## ROHU_020753, 60S ribosomal protein L11 in Labeo rohita

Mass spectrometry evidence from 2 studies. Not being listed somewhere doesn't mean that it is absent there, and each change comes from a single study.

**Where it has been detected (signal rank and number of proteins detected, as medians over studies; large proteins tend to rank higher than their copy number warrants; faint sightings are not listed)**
- kidney (Labeo rohita with Edwardsiella tarda) [rank 400 of 660 (1 study)]
- kidney [rank 530 of 820 (1 study)]
- intestine [rank 1400 of 2000 (1 study)]